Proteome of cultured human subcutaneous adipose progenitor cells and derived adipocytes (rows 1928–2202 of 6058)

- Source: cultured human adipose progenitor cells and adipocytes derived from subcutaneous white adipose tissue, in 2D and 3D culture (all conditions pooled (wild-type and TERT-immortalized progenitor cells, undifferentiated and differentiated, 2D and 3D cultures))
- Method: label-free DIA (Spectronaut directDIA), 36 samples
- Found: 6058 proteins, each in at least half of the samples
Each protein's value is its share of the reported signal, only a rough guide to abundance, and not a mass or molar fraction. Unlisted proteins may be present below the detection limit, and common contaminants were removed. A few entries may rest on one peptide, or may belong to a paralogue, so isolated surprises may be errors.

PABPC4 (Polyadenylate-binding protein 4): 50 ppm; TIMMDC1 (Complex I assembly factor TIMMDC1, mitochondrial): 50 ppm; ALG11 (GDP-Man:Man(3)GlcNAc(2)-PP-Dol alpha-1,2-mannosyltransferase): 50 ppm, detected in 35 of 36; UFD1 (Ubiquitin recognition factor in ER-associated degradation protein 1): 50 ppm; L2HGDH (L-2-hydroxyglutarate dehydrogenase, mitochondrial): 50 ppm, detected in 35 of 36; SNAP23 (Synaptosomal-associated protein 23): 50 ppm; PI4KA (Phosphatidylinositol 4-kinase alpha): 50 ppm; SH3KBP1 (SH3 domain-containing kinase-binding protein 1): 50 ppm; PEX19 (Peroxisomal biogenesis factor 19): 50 ppm; ERMP1 (Endoplasmic reticulum metallopeptidase 1): 50 ppm; HPRT1 (Hypoxanthine-guanine phosphoribosyltransferase): 50 ppm; ACSS3 (Acyl-CoA synthetase short-chain family member 3, mitochondrial): 50 ppm.
SAMD8 (Sphingomyelin synthase-related protein 1): 49 ppm, detected in 33 of 36; LY9 (T-lymphocyte surface antigen Ly-9): 49 ppm, detected in 29 of 36; WDR11 (WD repeat-containing protein 11): 49 ppm, detected in 35 of 36; MCTS1 (Malignant T-cell-amplified sequence 1): 49 ppm; PWP1 (Periodic tryptophan protein 1 homolog): 49 ppm, detected in 34 of 36; PFDN6 (Prefoldin subunit 6): 49 ppm; CCAR1 (Cell division cycle and apoptosis regulator protein 1): 49 ppm; SBDS (Ribosome maturation protein SBDS): 49 ppm; PTPRG (Receptor-type tyrosine-protein phosphatase gamma): 49 ppm; PRPS1 (Ribose-phosphate pyrophosphokinase 1): 49 ppm, detected in 35 of 36; GLRX (Glutaredoxin-1): 49 ppm, detected in 35 of 36; COX20 (Cytochrome c oxidase assembly protein COX20, mitochondrial): 49 ppm.
CCDC50 (Coiled-coil domain-containing protein 50): 49 ppm, detected in 35 of 36; UQCC1 (Ubiquinol-cytochrome c reductase complex assembly factor 1): 49 ppm, detected in 35 of 36; BZW2 (eIF5-mimic protein 1): 49 ppm, detected in 35 of 36; NT5C2 (Cytosolic purine 5'-nucleotidase): 49 ppm; TM9SF4 (Transmembrane 9 superfamily member 4): 49 ppm; DCLK1 (Serine/threonine-protein kinase DCLK1): 49 ppm, detected in 35 of 36; CD151 (CD151 antigen): 49 ppm, detected in 32 of 36; ACTR1B (Beta-centractin): 49 ppm; GAR1 (H/ACA ribonucleoprotein complex subunit 1): 49 ppm, detected in 34 of 36; SLC38A2 (Sodium-coupled neutral amino acid symporter 2): 49 ppm, detected in 32 of 36; ARL1 (ADP-ribosylation factor-like protein 1): 49 ppm; OXSM (3-oxoacyl-[acyl-carrier-protein] synthase, mitochondrial): 49 ppm.
SDF2L1 (Stromal cell-derived factor 2-like protein 1): 49 ppm, detected in 35 of 36; ARF5 (ADP-ribosylation factor 5): 49 ppm; CUTA (Protein CutA): 48 ppm; TMPO (Lamina-associated polypeptide 2, isoforms beta/gamma): 48 ppm; HINT3 (Adenosine 5'-monophosphoramidase HINT3): 48 ppm; MAP1B (Microtubule-associated protein 1B): 48 ppm; GRSF1 (G-rich sequence factor 1): 48 ppm; NUDT16 (U8 snoRNA-decapping enzyme): 48 ppm, detected in 35 of 36; RPS5 (Small ribosomal subunit protein uS7): 48 ppm; PLAAT3 (Phospholipase A and acyltransferase 3): 48 ppm, detected in 35 of 36; PPM1G (Protein phosphatase 1G): 48 ppm; ATP1A1 (Sodium/potassium-transporting ATPase subunit alpha-1): 48 ppm.
SSRP1 (FACT complex subunit SSRP1): 48 ppm; TFAM (Transcription factor A, mitochondrial): 48 ppm; RAB8A (Ras-related protein Rab-8A): 48 ppm; GNA11 (Guanine nucleotide-binding protein subunit alpha-11): 48 ppm, detected in 35 of 36; NHLRC2 (NHL repeat-containing protein 2): 48 ppm; LSM6 (U6 snRNA-associated Sm-like protein LSm6): 48 ppm; PUF60 (Poly(U)-binding-splicing factor PUF60): 48 ppm; GNPDA1 (Glucosamine-6-phosphate deaminase 1): 48 ppm, detected in 35 of 36; EXOC7 (Exocyst complex component 7): 48 ppm; CISD2 (CDGSH iron-sulfur domain-containing protein 2): 48 ppm; TMEM161A (Transmembrane protein 161A): 48 ppm, detected in 34 of 36; ABRAXAS1 (BRCA1-A complex subunit Abraxas 1): 47 ppm, detected in 32 of 36.
WARS2 (Tryptophan--tRNA ligase, mitochondrial): 47 ppm; CTBP1 (C-terminal-binding protein 1): 47 ppm; MFN2 (Mitofusin-2): 47 ppm; ENSA (Alpha-endosulfine): 47 ppm, detected in 34 of 36; QNG1 (Queuosine 5'-phosphate N-glycosylase/hydrolase): 47 ppm, detected in 35 of 36; UBE2D3/UBE2D2 (Ubiquitin-conjugating enzyme E2 D3): 47 ppm, detected in 32 of 36; TIMM50 (Mitochondrial import inner membrane translocase subunit TIM50): 47 ppm; RAB5B (Ras-related protein Rab-5B): 47 ppm; SCRN2 (Secernin-2): 47 ppm, detected in 32 of 36; TRIP10 (Cdc42-interacting protein 4): 47 ppm, detected in 35 of 36; DNAJC19 (Mitochondrial import inner membrane translocase subunit TIM14): 47 ppm; ACIN1 (Apoptotic chromatin condensation inducer in the nucleus): 47 ppm.
C2orf69 (Mitochondrial protein C2orf69): 47 ppm, detected in 32 of 36; HTRA2 (Serine protease HTRA2, mitochondrial): 47 ppm, detected in 34 of 36; DDX19A (ATP-dependent RNA helicase DDX19A): 47 ppm; GPC6 (Glypican-6): 47 ppm, detected in 34 of 36; ACP1 (Low molecular weight phosphotyrosine protein phosphatase): 47 ppm; MTCH1 (Mitochondrial carrier homolog 1): 47 ppm; MAP2K1 (Dual specificity mitogen-activated protein kinase kinase 1): 47 ppm, detected in 35 of 36; SKIC2 (Superkiller complex protein 2): 46 ppm; SUPV3L1 (ATP-dependent RNA helicase SUPV3L1, mitochondrial): 46 ppm; PPM1F (Protein phosphatase 1F): 46 ppm; GTPBP4 (GTP-binding protein 4): 46 ppm; CCS (Copper chaperone for superoxide dismutase): 46 ppm.
PPIL3 (Peptidyl-prolyl cis-trans isomerase-like 3): 46 ppm, detected in 35 of 36; SNX9 (Sorting nexin-9): 46 ppm; MBNL1 (Muscleblind-like protein 1): 46 ppm, detected in 35 of 36; MRPS5 (Small ribosomal subunit protein uS5m): 46 ppm; LRRN4CL (LRRN4 C-terminal-like protein): 46 ppm, detected in 34 of 36; PDP1 ([Pyruvate dehydrogenase [acetyl-transferring]]-phosphatase 1, mitochondrial): 46 ppm; HSPH1 (Heat shock protein 105 kDa): 46 ppm; FTL (Ferritin light chain): 46 ppm; ECSIT (Evolutionarily conserved signaling intermediate in Toll pathway, mitochondrial): 46 ppm, detected in 35 of 36; MRPS11 (Small ribosomal subunit protein uS11m): 46 ppm, detected in 31 of 36; COX19 (Cytochrome c oxidase assembly protein COX19): 46 ppm, detected in 33 of 36; TIMM21 (Mitochondrial import inner membrane translocase subunit Tim21): 46 ppm.
GLUD2 (Glutamate dehydrogenase 2, mitochondrial): 46 ppm, detected in 30 of 36; DNAJC8 (DnaJ homolog subfamily C member 8): 46 ppm, detected in 35 of 36; SQSTM1 (Sequestosome-1): 46 ppm, detected in 35 of 36; STX7 (Syntaxin-7): 46 ppm; MRPL9 (Large ribosomal subunit protein bL9m): 46 ppm, detected in 35 of 36; COMMD8 (COMM domain-containing protein 8): 46 ppm; COASY (Bifunctional coenzyme A synthase): 46 ppm; TSPAN14 (Tetraspanin-14): 46 ppm; HEBP1 (Heme-binding protein 1): 46 ppm; GALM (Galactose mutarotase): 46 ppm; CUL4B (Cullin-4B): 46 ppm; RAB32 (Ras-related protein Rab-32): 46 ppm.
VAC14 (Protein VAC14 homolog): 46 ppm; GRB2 (Growth factor receptor-bound protein 2): 46 ppm; FLYWCH2 (FLYWCH family member 2): 46 ppm, detected in 32 of 36; GPT (Alanine aminotransferase 1): 45 ppm, detected in 34 of 36; SF3B1 (Splicing factor 3B subunit 1): 45 ppm; SLC7A6 (Y+L amino acid transporter 2): 45 ppm, detected in 35 of 36; YME1L1 (ATP-dependent zinc metalloprotease YME1L1): 45 ppm, detected in 35 of 36; MRPL50 (Large ribosomal subunit protein mL50): 45 ppm, detected in 35 of 36; IGF2R (Cation-independent mannose-6-phosphate receptor): 45 ppm; DCAKD (Dephospho-CoA kinase domain-containing protein): 45 ppm; MBLAC2 (Acyl-coenzyme A thioesterase MBLAC2): 45 ppm; COA1 (Cytochrome c oxidase assembly factor 1 homolog): 45 ppm, detected in 35 of 36.
BAX (Apoptosis regulator BAX): 45 ppm, detected in 35 of 36; ABHD11 (sn-1-specific diacylglycerol lipase ABHD11): 45 ppm; CCDC124 (Coiled-coil domain-containing protein 124): 45 ppm; MANBAL (Protein MANBAL): 45 ppm, detected in 35 of 36; SKIC8 (Superkiller complex protein 8): 45 ppm; PHF5A (PHD finger-like domain-containing protein 5A): 45 ppm; RAB35 (Ras-related protein Rab-35): 45 ppm; PLVAP (Plasmalemma vesicle-associated protein): 45 ppm, detected in 33 of 36; FKBP2 (Peptidyl-prolyl cis-trans isomerase FKBP2): 45 ppm; NAXE (NAD(P)H-hydrate epimerase): 45 ppm, detected in 33 of 36; CHCHD7 (Coiled-coil-helix-coiled-coil-helix domain-containing protein 7): 45 ppm, detected in 33 of 36; IMPDH1 (Inosine-5'-monophosphate dehydrogenase 1): 45 ppm.
BCS1L (Mitochondrial chaperone BCS1): 45 ppm, detected in 35 of 36; RO60 (RNA-binding protein RO60): 45 ppm; CAD (Multifunctional protein CAD): 45 ppm; EIF2B4 (Translation initiation factor eIF2B subunit delta): 45 ppm, detected in 34 of 36; RRS1 (Ribosome biogenesis regulatory protein homolog): 45 ppm, detected in 34 of 36; CLUH (Isoform of O75153, Clustered mitochondria protein homolog): 45 ppm; GPHN (Gephyrin): 45 ppm; MRPS7 (Small ribosomal subunit protein uS7m): 45 ppm; PPP2R5C (Serine/threonine-protein phosphatase 2A 56 kDa regulatory subunit gamma isoform): 45 ppm; OXLD1 (Oxidoreductase-like domain-containing protein 1): 44 ppm, detected in 35 of 36; CHCHD6 (MICOS complex subunit MIC25): 44 ppm, detected in 35 of 36; COMMD10 (COMM domain-containing protein 10): 44 ppm, detected in 35 of 36.
SLC33A1 (Acetyl-coenzyme A transporter 1): 44 ppm, detected in 31 of 36; TTC38 (Tetratricopeptide repeat protein 38): 44 ppm; GCAT (2-amino-3-ketobutyrate coenzyme A ligase, mitochondrial): 44 ppm, detected in 34 of 36; NDRG1 (Protein NDRG1): 44 ppm; APOO (MICOS complex subunit MIC26): 44 ppm, detected in 34 of 36; SORD (Sorbitol dehydrogenase): 44 ppm, detected in 34 of 36; PIP4P2 (Type 2 phosphatidylinositol 4,5-bisphosphate 4-phosphatase): 44 ppm, detected in 31 of 36; CYFIP1 (Cytoplasmic FMR1-interacting protein 1): 44 ppm; SF3A3 (Splicing factor 3A subunit 3): 44 ppm; DNAJC5 (DnaJ homolog subfamily C member 5): 44 ppm, detected in 35 of 36; WDR82 (WD repeat-containing protein 82): 44 ppm; GM2A (Ganglioside GM2 activator): 44 ppm.
CLPB (Mitochondrial disaggregase): 44 ppm; SAFB (Scaffold attachment factor B1): 44 ppm; CDIPT (CDP-diacylglycerol--inositol 3-phosphatidyltransferase): 44 ppm; KRAS (GTPase KRas): 44 ppm, detected in 33 of 36; QKI (KH domain-containing RNA-binding protein QKI): 44 ppm; STRN3 (Striatin-3): 44 ppm; TMCC3 (Transmembrane and coiled-coil domain protein 3): 44 ppm, detected in 32 of 36; P4HA2 (Prolyl 4-hydroxylase subunit alpha-2): 44 ppm, detected in 34 of 36; TP53I11 (Tumor protein p53-inducible protein 11): 44 ppm; U2AF2 (Splicing factor U2AF 65 kDa subunit): 44 ppm; RDH10 (Retinol dehydrogenase 10): 44 ppm; DERL1 (Derlin-1): 44 ppm, detected in 33 of 36.
ITGA5 (Integrin alpha-5): 43 ppm, detected in 35 of 36; CARS2 (Probable cysteine--tRNA ligase, mitochondrial): 43 ppm, detected in 35 of 36; MAP2K2 (Dual specificity mitogen-activated protein kinase kinase 2): 43 ppm; DMD (Dystrophin): 43 ppm; PLCD1 (1-phosphatidylinositol 4,5-bisphosphate phosphodiesterase delta-1): 43 ppm; NAA10 (N-alpha-acetyltransferase 10): 43 ppm; FLOT1 (Flotillin-1): 43 ppm; CD34 (Hematopoietic progenitor cell antigen CD34): 43 ppm, detected in 28 of 36; TATDN1 (Deoxyribonuclease TATDN1): 43 ppm, detected in 35 of 36; MAP1S (Microtubule-associated protein 1S): 43 ppm; MEMO1 (Protein MEMO1): 43 ppm; SOAT1 (Sterol O-acyltransferase 1): 43 ppm.
NUDT2 (Bis(5'-nucleosyl)-tetraphosphatase [asymmetrical]): 43 ppm; ADK (Adenosine kinase): 43 ppm; PHYKPL (5-phosphohydroxy-L-lysine phospho-lyase): 43 ppm, detected in 35 of 36; CD99L2 (CD99 antigen-like protein 2): 43 ppm; SORBS1 (Sorbin and SH3 domain-containing protein 1): 43 ppm; WASHC5 (WASH complex subunit 5): 43 ppm; HDGFL2 (Hepatoma-derived growth factor-related protein 2): 43 ppm; CHM (Rab proteins geranylgeranyltransferase component A 1): 43 ppm, detected in 33 of 36; TOM1L2 (TOM1-like protein 2): 43 ppm; MRPL18 (Large ribosomal subunit protein uL18m): 43 ppm, detected in 35 of 36; EFHD2 (EF-hand domain-containing protein D2): 43 ppm, detected in 35 of 36; RSL1D1 (Ribosomal L1 domain-containing protein 1): 43 ppm, detected in 35 of 36.
TMEM230 (Transmembrane protein 230): 43 ppm, detected in 32 of 36; PACSIN2 (Protein kinase C and casein kinase substrate in neurons protein 2): 43 ppm; TMUB1 (Transmembrane and ubiquitin-like domain-containing protein 1): 43 ppm, detected in 34 of 36; NRP1 (Neuropilin-1): 43 ppm; CEBPA (CCAAT/enhancer-binding protein alpha): 43 ppm, detected in 33 of 36; ARL6IP4 (ADP-ribosylation factor-like protein 6-interacting protein 4): 42 ppm, detected in 34 of 36; GBF1 (Golgi-specific brefeldin A-resistance guanine nucleotide exchange factor 1): 42 ppm; NDUFA11 (NADH dehydrogenase [ubiquinone] 1 alpha subcomplex subunit 11): 42 ppm, detected in 32 of 36; STX16 (Syntaxin-16): 42 ppm, detected in 34 of 36; BTF3 (Transcription factor BTF3): 42 ppm, detected in 33 of 36; MRPL40 (Large ribosomal subunit protein mL40): 42 ppm, detected in 35 of 36; BPNT1 (3'(2'),5'-bisphosphate nucleotidase 1): 42 ppm, detected in 35 of 36.
TOR1A (Torsin-1A): 42 ppm; MTFR1L (Mitochondrial fission regulator 1-like): 42 ppm, detected in 35 of 36; TMED7 (Transmembrane emp24 domain-containing protein 7): 42 ppm; LPCAT3 (Lysophospholipid acyltransferase 5): 42 ppm, detected in 35 of 36; ARFIP1 (Arfaptin-1): 42 ppm; NEDD8-MDP1 (NEDD8-MDP1 readthrough, NEDD8): 42 ppm, detected in 35 of 36; UBE2G2 (Ubiquitin-conjugating enzyme E2 G2): 42 ppm, detected in 35 of 36; TNS2 (Tensin-2): 42 ppm; CRIP1 (Cysteine-rich protein 1): 42 ppm, detected in 34 of 36; CYGB (Cytoglobin): 42 ppm, detected in 29 of 36; BDH2 (Dehydrogenase/reductase SDR family member 6): 42 ppm; MIX23 (Protein MIX23): 42 ppm.
PPP1CC (Serine/threonine-protein phosphatase PP1-gamma catalytic subunit): 42 ppm, detected in 35 of 36; VMA12 (Vacuolar ATPase assembly protein VMA12): 42 ppm, detected in 35 of 36; MRPL27 (Large ribosomal subunit protein bL27m): 42 ppm, detected in 34 of 36; ATP1B3 (Sodium/potassium-transporting ATPase subunit beta-3): 42 ppm; ABCF1 (ATP-binding cassette sub-family F member 1): 42 ppm; RAB4B (Ras-related protein Rab-4B): 42 ppm; TXNRD2 (Thioredoxin reductase 2, mitochondrial): 42 ppm; MAGT1 (Dolichyl-diphosphooligosaccharide--protein glycosyltransferase subunit MAGT1): 42 ppm, detected in 35 of 36; MRPL55 (Large ribosomal subunit protein mL55): 42 ppm, detected in 33 of 36; SORT1 (Sortilin): 41 ppm; ANP32E (Acidic leucine-rich nuclear phosphoprotein 32 family member E): 41 ppm, detected in 34 of 36; LETMD1 (LETM1 domain-containing protein 1): 41 ppm.
PDCD4 (Programmed cell death protein 4): 41 ppm; SARS2 (Serine--tRNA ligase, mitochondrial): 41 ppm; DDI2 (Protein DDI1 homolog 2): 41 ppm, detected in 35 of 36; SDF4 (45 kDa calcium-binding protein): 41 ppm; CDKN1B (Cyclin-dependent kinase inhibitor 1B): 41 ppm, detected in 34 of 36; NFIA (Nuclear factor 1 A-type): 41 ppm; GFUS (GDP-L-fucose synthase): 41 ppm, detected in 34 of 36; ALG1 (Chitobiosyldiphosphodolichol beta-mannosyltransferase): 41 ppm, detected in 34 of 36; ERGIC3 (Endoplasmic reticulum-Golgi intermediate compartment protein 3): 41 ppm; TIMM8A (Mitochondrial import inner membrane translocase subunit Tim8 A): 41 ppm, detected in 32 of 36; PACSIN3 (Protein kinase C and casein kinase substrate in neurons protein 3): 41 ppm; CHURC1-FNTB (CHURC1-FNTB readthrough, Protein farnesyltransferase subunit beta): 41 ppm, detected in 35 of 36.
EEFSEC (Selenocysteine-specific elongation factor): 41 ppm; PPP6C (Serine/threonine-protein phosphatase 6 catalytic subunit): 41 ppm; CES2 (Cocaine esterase): 41 ppm; VTA1 (Vacuolar protein sorting-associated protein VTA1 homolog): 41 ppm; GABARAPL1 (Gamma-aminobutyric acid receptor-associated protein-like 1): 41 ppm, detected in 33 of 36; CBR3 (Carbonyl reductase [NADPH] 3): 41 ppm; AP3M1 (AP-3 complex subunit mu-1): 41 ppm; SH3GL1 (Endophilin-A2): 41 ppm; GUSB (Beta-glucuronidase): 41 ppm; RECQL (ATP-dependent DNA helicase Q1): 41 ppm; HLA-B (HLA class I histocompatibility antigen, B alpha chain): 41 ppm, detected in 31 of 36; PCYT1A (Choline-phosphate cytidylyltransferase A): 41 ppm.
AAK1 (AP2-associated protein kinase 1): 41 ppm; MEST (Mesoderm-specific transcript homolog protein): 41 ppm, detected in 34 of 36; LSM3 (U6 snRNA-associated Sm-like protein LSm3): 41 ppm, detected in 35 of 36; ADISSP (Adipose-secreted signaling protein): 41 ppm, detected in 34 of 36; COQ5 (2-methoxy-6-polyprenyl-1,4-benzoquinol methylase, mitochondrial): 41 ppm; LYRM1 (LYR motif-containing protein 1): 41 ppm, detected in 35 of 36; GJA1 (Gap junction alpha-1 protein): 41 ppm; GOLPH3 (Golgi phosphoprotein 3): 41 ppm; ATP6V1F (V-type proton ATPase subunit F): 41 ppm; EMC1 (ER membrane protein complex subunit 1): 41 ppm; COL15A1 (Collagen alpha-1(XV) chain): 41 ppm; SNRPA1 (U2 small nuclear ribonucleoprotein A'): 41 ppm.
ATP6V0A1 (V-type proton ATPase 116 kDa subunit a 1): 41 ppm; NUP107 (Nuclear pore complex protein Nup107): 41 ppm; SNRPF (Small nuclear ribonucleoprotein F): 40 ppm, detected in 34 of 36; IFI16 (Gamma-interferon-inducible protein 16): 40 ppm, detected in 35 of 36; RPL26L1 (Ribosomal protein uL24-like): 40 ppm, detected in 35 of 36; ACOT7 (Cytosolic acyl coenzyme A thioester hydrolase): 40 ppm, detected in 35 of 36; MACROD1 (ADP-ribose glycohydrolase MACROD1): 40 ppm; IFT25 (Intraflagellar transport protein 25 homolog): 40 ppm, detected in 32 of 36; MRPL48 (Large ribosomal subunit protein mL48): 40 ppm; PRMT1 (Protein arginine N-methyltransferase 1): 40 ppm; LCMT1 (Leucine carboxyl methyltransferase 1): 40 ppm, detected in 35 of 36.